== FI01544p (Rab1), Drosophila melanogaster [O18332] ==

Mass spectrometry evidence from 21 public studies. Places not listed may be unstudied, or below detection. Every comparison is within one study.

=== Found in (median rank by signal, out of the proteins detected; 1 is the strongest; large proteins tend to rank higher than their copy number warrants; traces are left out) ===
S2R+ cells: rank 220 of 4200 (1 study)
embryo: rank 250 of 1600 (1 study)
prepupa: rank 520 of 6900 (1 study)
head: rank 470 of 5300 (3 studies, 230 to 850)
male accessory gland: rank 260 of 1500 (1 study)
larva: rank 510 of 5100 (2 studies, 360 to 660)
whole body: rank 540 of 4900 (2 studies, 440 to 650)
midgut: rank 300 of 1400 (3 studies, 300 to 850)
flight muscle: rank 380 of 2200 (1 study)
trachea: rank 230 of 700 (1 study)
testis: rank 840 of 5700 (1 study)
S2 cells: rank 490 of 1400 (1 study)
S2 cells (Drosophila melanogaster with Cricket paralysis virus): rank 500 of 1400 (1 study)
female reproductive tract: rank 730 of 1700 (1 study)

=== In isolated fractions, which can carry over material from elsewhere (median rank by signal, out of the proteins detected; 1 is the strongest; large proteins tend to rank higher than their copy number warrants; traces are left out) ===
S2 cells, lipid droplets: rank 7 of 4100 (1 study)
L2-4 cells, membranes: rank 200 of 3900 (1 study)
L2-4 cells, final pellet: rank 250 of 3300 (1 study)
L2-4 cells, soluble nuclear extract: rank 330 of 3800 (1 study)
L2-4 cells, cytoplasm: rank 360 of 3300 (1 study)
L2-4 cells, chromatin: rank 400 of 3400 (1 study)
Kc167 cells, nucleus: rank 430 of 3600 (1 study)

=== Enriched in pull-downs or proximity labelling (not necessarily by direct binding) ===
ER BirA*G3-ER vs cytosolic V5-TurboID labeling, in NeutrAvidin pull-downs of biotinylated proteins from fat body of Drosophila melanogaster larvae 6 h after wing imaginal disc ablation: 2.1x (n=3)
active TurboID-Rab2 Q65L vs inactive TurboID-Rab2 S20N, in streptavidin pull-downs of biotinylated proteins from flies with pan-neuronal expression of TurboID-Rab2: 2.1x (n=4)

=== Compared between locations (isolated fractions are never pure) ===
jump muscle vs flight muscle, in Drosophila melanogaster: 2x lower (n=2)